== LORICRIN (Loricrin), Homo sapiens [P23490] ==

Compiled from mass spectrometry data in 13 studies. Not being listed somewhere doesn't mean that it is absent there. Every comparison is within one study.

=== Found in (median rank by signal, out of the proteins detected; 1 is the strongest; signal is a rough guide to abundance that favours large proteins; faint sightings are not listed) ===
- epidermis of skin equivalent [#200 of 3700 (1 study)]
- skin [#560 of 3600 (6 studies, 81 to 1800)]
- epidermis [#330 of 820 (2 studies, 120 to 550)]
- sweat [#660 of 940 (1 study)]
- melanoma [#3200 of 6100 (2 studies, 1900 to 4500)]
- head and neck squamous cell carcinoma tumor [#5600 of 9200 (1 study)]

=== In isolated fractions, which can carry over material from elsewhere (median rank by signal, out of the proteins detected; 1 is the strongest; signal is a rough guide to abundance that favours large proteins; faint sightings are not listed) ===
- skin, amyloid fibril extract [#260 of 1900 (1 study)]

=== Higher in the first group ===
- skin tape strips from adults with moderate-to-severe atopic dermatitis, abrocitinib arm; abrocitinib 4 weeks vs before treatment, lesional skin: 3× (n=11)

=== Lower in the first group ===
- full-thickness skin biopsies from leg wounds of healthy older adults; 7 days after wounding vs 1 day after wounding: 1.7× (n=14)